## eIF5B Eukaryotic translation initiation factor 5B in Drosophila melanogaster

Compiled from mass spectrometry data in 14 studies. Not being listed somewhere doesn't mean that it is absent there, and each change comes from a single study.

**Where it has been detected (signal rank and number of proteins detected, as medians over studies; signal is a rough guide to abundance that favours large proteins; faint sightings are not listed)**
  S2 cells (Drosophila melanogaster with Cricket paralysis virus) | no. 210 of 1400 (1 study)
  S2 cells | no. 210 of 1400 (1 study)
  S2R+ cells | no. 390 of 4200 (1 study)
  testis | no. 770 of 5700 (1 study)
  whole body | no. 1600 of 4900 (2 studies, 1000 to 2100)
  larva | no. 1700 of 5100 (2 studies, 1300 to 2100)
  flight muscle | no. 1200 of 2200 (1 study)
  midgut | no. 980 of 1400 (3 studies, 880 to 1100)
  prepupa | no. 2200 of 6900 (1 study)
  head | no. 2400 of 5100 (2 studies, 2200 to 2700)

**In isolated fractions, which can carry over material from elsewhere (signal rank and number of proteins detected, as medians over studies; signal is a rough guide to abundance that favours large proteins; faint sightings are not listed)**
  L2-4 cells, final pellet | no. 320 of 3300 (1 study)

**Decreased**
  fat body of third instar Drosophila melanogaster larvae | POLγ exonuclease-deficient mtDNA mutator vs tamas wild-type control | 2.1× (n=4)

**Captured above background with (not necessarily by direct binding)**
  NeutrAvidin pull-downs of biotinylated proteins from fat body of Drosophila melanogaster larvae 0 h after wing imaginal disc ablation | cytosolic V5-TurboID vs lacZ without TurboID | 7.7× (n=3)